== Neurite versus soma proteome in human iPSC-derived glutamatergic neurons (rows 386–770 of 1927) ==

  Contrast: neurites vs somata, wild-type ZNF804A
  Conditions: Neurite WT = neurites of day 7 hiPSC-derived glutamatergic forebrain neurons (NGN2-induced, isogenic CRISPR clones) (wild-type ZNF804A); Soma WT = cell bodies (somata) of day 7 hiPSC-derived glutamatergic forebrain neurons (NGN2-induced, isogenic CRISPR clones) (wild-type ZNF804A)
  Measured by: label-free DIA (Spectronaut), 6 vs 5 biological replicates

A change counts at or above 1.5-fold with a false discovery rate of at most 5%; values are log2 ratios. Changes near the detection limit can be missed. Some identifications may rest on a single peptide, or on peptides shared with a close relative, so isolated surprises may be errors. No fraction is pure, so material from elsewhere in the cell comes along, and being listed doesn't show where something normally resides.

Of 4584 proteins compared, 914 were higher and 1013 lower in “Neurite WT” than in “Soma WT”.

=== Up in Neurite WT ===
Gene name	Log2 ratio	Replicates agreeing
TLN1	+1.3	6/6
GIT2	+1.3	6/6
PIP5K1C	+1.3	6/6
TACC2	+1.3	6/6
CMPK1	+1.3	6/6
CLIP2	+1.3	6/6
PPM1B	+1.3	6/6
PDE6D	+1.3	6/6
ROCK2	+1.3	6/6
TXNDC17	+1.3	6/6
TRAK1	+1.3	6/6
AP1G2	+1.3	6/6
PPM1E	+1.3	6/6
RABEP1	+1.3	6/6
ATP6V1G1	+1.3	6/6
SEPTIN2	+1.3	6/6
INPP1	+1.3	6/6
TSC22D1	+1.3	6/6
AGTPBP1	+1.3	6/6
NF1	+1.3	6/6
SHPK	+1.3	6/6
TUBB3	+1.3	6/6
CEP41	+1.3	6/6
ACSS2	+1.3	6/6
NGLY1	+1.2	6/6
DPH2	+1.2	5/5
EHD1	+1.2	6/6
PCDH1	+1.2	6/6
CRIP2	+1.2	6/6
ELMO2	+1.2	6/6
CXCR4	+1.2	6/6
RELCH	+1.2	6/6
MPP7	+1.2	6/6
BICD1	+1.2	6/6
SERINC1	+1.2	6/6
ACO1	+1.2	6/6
PIP4K2C	+1.2	6/6
TPD52	+1.2	6/6
MEMO1	+1.2	6/6
NDRG1	+1.2	6/6
SNX30	+1.2	6/6
PLEKHA5	+1.2	6/6
PRPS1	+1.2	6/6
MARK3	+1.2	6/6
FIBP	+1.2	6/6
ARPIN	+1.2	6/6
TPM3	+1.2	6/6
ALDH16A1	+1.2	6/6
MKRN2	+1.2	5/5
DCBLD2	+1.2	6/6
PIK3R1	+1.2	6/6
ARMT1	+1.2	6/6
MAP2K3	+1.2	6/6
TSC22D2	+1.2	6/6
CAP2	+1.2	6/6
PIK3C2B	+1.2	6/6
NECAB2	+1.2	6/6
HECTD4	+1.2	6/6
ACTA1	+1.2	5/6
PLPPR3	+1.2	6/6
GPI	+1.2	6/6
MARK1	+1.2	6/6
LLGL1	+1.2	6/6
CAMSAP1	+1.2	6/6
THY1	+1.2	6/6
TPM2	+1.2	6/6
NUDT3	+1.2	6/6
RAB5B	+1.2	6/6
CMYA5	+1.2	6/6
PPP5C	+1.2	6/6
MAP1LC3B2/MAP1LC3B	+1.2	6/6
IFIT5	+1.2	6/6
TMEM132A	+1.2	6/6
GGT7	+1.2	6/6
ADAP1	+1.2	6/6
ENO3	+1.2	6/6
TTC9	+1.2	6/6
TWF2	+1.2	6/6
VAV2	+1.2	6/6
DDAH1	+1.2	6/6
LIN7C	+1.2	6/6
ERC1	+1.2	6/6
TRIM36	+1.2	6/6
RAB5A	+1.2	6/6
THG1L	+1.2	6/6
ARHGAP21	+1.1	6/6
ANXA5	+1.1	6/6
MAP4	+1.1	6/6
EFR3B	+1.1	6/6
EPN2	+1.1	6/6
EIF5A	+1.1	5/6
RAB4A	+1.1	6/6
DISP2	+1.1	6/6
BNIP3L/BNIP3	+1.1	6/6
ACTR2	+1.1	6/6
CAPZA2	+1.1	6/6
PACSIN2	+1.1	6/6
TPM4	+1.1	6/6
SEPTIN5	+1.1	6/6
NADSYN1	+1.1	6/6
GGCT	+1.1	6/6
CRACD	+1.1	6/6
TRAPPC12	+1.1	6/6
EPHB2	+1.1	6/6
PPP1R18	+1.1	6/6
WARS1	+1.1	6/6
UNC5C	+1.1	6/6
ZYX	+1.1	6/6
NUDT5	+1.1	6/6
PPIP5K2	+1.1	6/6
RAB6A	+1.1	6/6
DPYSL4	+1.1	6/6
CASK	+1.1	6/6
WNK1	+1.1	6/6
MAPT	+1.1	6/6
OLA1	+1.1	6/6
PTPN9	+1.1	6/6
TAGLN2	+1.1	6/6
PIN1	+1.1	6/6
PSAT1	+1.1	6/6
FAM171A1	+1.1	6/6
CTTNBP2NL	+1.1	6/6
DNAJC6	+1.1	6/6
EML4	+1.1	6/6
LAMA5	+1.1	6/6
CRK	+1.1	6/6
ROBO1	+1.1	6/6
BAIAP2	+1.1	6/6
CBFB	+1.1	6/6
HOMER1	+1.1	6/6
OSTF1	+1.1	6/6
UCHL3	+1.1	5/6
CAMKV	+1.1	6/6
GDI2	+1.1	6/6
NKIRAS2	+1.1	6/6
NCK1	+1.1	6/6
GGA3	+1.1	6/6
LDLR	+1.1	6/6
CAPZB	+1.1	6/6
MADD	+1.1	6/6
ACTBL2	+1.1	6/6
MVB12B	+1.1	6/6
TMOD3	+1.1	6/6
UBXN6	+1.1	6/6
RABGGTA	+1.1	6/6
NRXN2	+1.1	6/6
TPM1	+1.1	6/6
UGDH	+1.1	6/6
NEDD4L	+1.1	6/6
CADPS	+1.1	6/6
IDE	+1.1	6/6
TMOD2	+1.1	6/6
IQSEC1	+1.1	6/6
ANTXR2	+1.1	6/6
LRRC20	+1.1	6/6
RBP1	+1.1	6/6
CAPZA1	+1.1	6/6
PLCL2	+1.1	6/6
DNAJC13	+1.1	6/6
NRBP1	+1.1	6/6
ANKS1A	+1.1	6/6
DCLK2	+1.1	6/6
CSNK2A2	+1.1	6/6
NAPB	+1.1	6/6
SHTN1	+1.0	6/6
FABP5	+1.0	6/6
UBE2L6	+1.0	6/6
PRKG1	+1.0	6/6
PCSK1	+1.0	6/6
RRAS2	+1.0	6/6
MACF1	+1.0	6/6
PTPRS	+1.0	6/6
EML1	+1.0	6/6
CKAP5	+1.0	6/6
CHMP7	+1.0	6/6
DCLK1	+1.0	6/6
AARS1	+1.0	6/6
BCAR1	+1.0	6/6
PIP4K2B	+1.0	5/6
ROBO2	+1.0	6/6
GNL1	+1.0	6/6
PDXP	+1.0	6/6
SLK	+1.0	6/6
CD2AP	+1.0	6/6
WDR1	+1.0	6/6
CDIPT	+1.0	6/6
PKN1	+1.0	6/6
MVK	+1.0	6/6
WDR44	+1.0	6/6
MAP1B	+1.0	6/6
SEPTIN6	+1.0	6/6
PFKP	+1.0	6/6
PPP3CA	+1.0	6/6

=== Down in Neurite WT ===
Gene name	Log2 ratio	Replicates agreeing
AHDC1	-1.6	6/6
YY1	-1.6	6/6
RSRC1	-1.6	6/6
H1-10	-1.6	6/6
ATAD2B	-1.5	6/6
SYNE1	-1.5	6/6
TMEM126B	-1.5	5/5
SLC37A3	-1.5	6/6
RALY	-1.5	6/6
LMNA	-1.5	6/6
CHAMP1	-1.5	6/6
GNL3	-1.5	6/6
H2AZ1/H2AZ2	-1.5	6/6
MRTO4	-1.5	6/6
CLN5	-1.5	6/6
UTP14A	-1.5	6/6
SRSF3	-1.5	6/6
SMARCA5	-1.5	6/6
INTS4	-1.5	6/6
NUMA1	-1.5	6/6
CREB1	-1.5	6/6
GATAD2A	-1.5	6/6
SENP3	-1.5	6/6
RBM5	-1.5	6/6
XAB2	-1.5	6/6
MAGOH/MAGOHB	-1.5	6/6
SBNO1	-1.5	6/6
LMNB2	-1.5	6/6
MEAF6	-1.5	6/6
PES1	-1.5	6/6
PWP2	-1.5	6/6
CDK7	-1.5	4/4
RBM14	-1.5	6/6
SON	-1.5	6/6
SRSF1	-1.5	6/6
GTF3C3	-1.5	6/6
PHF23	-1.5	6/6
EHMT1	-1.5	6/6
EBF1	-1.5	5/6
SIRT6	-1.5	6/6
IK	-1.5	6/6
CCAR1	-1.5	6/6
ZNF768	-1.5	6/6
NDUFB3	-1.5	6/6
MYT1	-1.5	6/6
DDX17	-1.5	6/6
PRPF40A	-1.5	6/6
RBMX	-1.5	6/6
MAD1L1	-1.5	6/6
ASH2L	-1.5	6/6
CDC5L	-1.5	6/6
NCOA6	-1.5	5/5
DDX5	-1.5	6/6
ELAVL1	-1.5	6/6
NOC2L	-1.5	6/6
ZDHHC17	-1.5	6/6
PELP1	-1.5	6/6
CENPP	-1.5	6/6
TRIM27	-1.5	6/6
SART1	-1.5	6/6
ZNF574	-1.5	5/5
ZC3HC1	-1.5	6/6
HMGA2	-1.5	5/5
CDKN2AIP	-1.5	6/6
POGZ	-1.5	6/6
CMAS	-1.5	6/6
SYN3	-1.5	5/5
RRP9	-1.5	6/6
INTS1	-1.5	6/6
BCL7C	-1.4	5/5
SMARCD2	-1.4	6/6
DKC1	-1.4	6/6
SPCS3	-1.4	6/6
SPIN1	-1.4	6/6
ADNP	-1.4	6/6
FIP1L1	-1.4	6/6
ACIN1	-1.4	6/6
RAD50	-1.4	6/6
ZNF579	-1.4	6/6
WDR74	-1.4	6/6
SRSF6	-1.4	6/6
ZCCHC8	-1.4	6/6
SSR1	-1.4	6/6
WDR87	-1.4	6/6
LGALS3BP	-1.4	6/6
PDS5B	-1.4	6/6
TGFBRAP1	-1.4	6/6
CWC22	-1.4	6/6
API5	-1.4	6/6
NUP85	-1.4	6/6
ZC3H18	-1.4	6/6
PHF5A	-1.4	6/6
NUP37	-1.4	6/6
HNRNPC	-1.4	6/6
INTS13	-1.4	6/6
ILF2	-1.4	6/6
PPP1R10	-1.4	6/6
SCAF4	-1.4	6/6
LDB1	-1.4	6/6
EBNA1BP2	-1.4	6/6
GTF3C4	-1.4	6/6
NMNAT1	-1.4	6/6
CGGBP1	-1.4	6/6
YARS2	-1.4	6/6
SF3B1	-1.4	6/6
GOLM2	-1.4	6/6
DDX56	-1.4	6/6
GLYR1	-1.4	6/6
HNRNPH3	-1.4	6/6
INTS3	-1.4	6/6
NOP58	-1.4	6/6
RNF2	-1.4	6/6
LMNB1	-1.4	6/6
NAGA	-1.4	6/6
NUP205	-1.4	6/6
SLC35B2	-1.4	6/6
NEUROG2	-1.4	6/6
RCC1	-1.4	6/6
RBBP4	-1.4	6/6
WDR18	-1.4	6/6
SSBP3	-1.4	6/6
SMARCB1	-1.4	6/6
CWC27	-1.4	5/6
MTA2	-1.4	6/6
GLA	-1.4	6/6
NOL4L	-1.4	6/6
KAT7	-1.4	5/5
SRRT	-1.4	6/6
SRRM2	-1.4	6/6
KHDRBS2	-1.4	6/6
RBM26	-1.4	6/6
SAFB	-1.4	6/6
NUP50	-1.4	6/6
NIFK	-1.4	6/6
MACROH2A1	-1.4	6/6
ATP6AP2	-1.4	6/6
DHX9	-1.3	6/6
APTX	-1.3	5/5
TEX10	-1.3	6/6
CELF2	-1.3	6/6
HADH	-1.3	6/6
NUP153	-1.3	6/6
THRAP3	-1.3	6/6
SNW1	-1.3	6/6
WDR12	-1.3	6/6
NELFB	-1.3	6/6
NOL11	-1.3	6/6
RAD21	-1.3	6/6
PHF14	-1.3	6/6
NUP160	-1.3	6/6
BOP1	-1.3	6/6
PRKDC	-1.3	6/6
KDM5C	-1.3	6/6
ZMYND8	-1.3	6/6
TRA2A	-1.3	6/6
PRPF38A	-1.3	6/6
NBN	-1.3	6/6
DES	-1.3	6/6
RBM7	-1.3	6/6
PSIP1	-1.3	6/6
WDR33	-1.3	6/6
SETDB1	-1.3	6/6
ZNF532	-1.3	6/6
HNRNPU	-1.3	6/6
ZNF608	-1.3	5/5
PHF6	-1.3	6/6
H2BC12/H2BC12L/H2BC5/…	-1.3	6/6
WBP11	-1.3	6/6
CCNK	-1.3	6/6
SRSF7	-1.3	6/6
FARS2	-1.3	6/6
RPS15A	-1.3	6/6
FUCA2	-1.3	6/6
LAS1L	-1.3	6/6
B3GAT3	-1.3	6/6
SRSF5	-1.3	6/6
PAF1	-1.3	6/6
NIPSNAP1	-1.3	6/6
MFAP1	-1.3	6/6
TBL1XR1	-1.3	6/6
EBF3	-1.3	6/6
SRPK1	-1.3	6/6
TRIM24	-1.3	6/6
ZFR	-1.3	6/6
NCOA5	-1.3	6/6
ISL1	-1.3	6/6
NONO	-1.3	6/6
ZNF609	-1.3	6/6
MRPS16	-1.3	5/5
XRCC1	-1.3	6/6
SNRPA1	-1.3	6/6
SAFB2	-1.3	6/6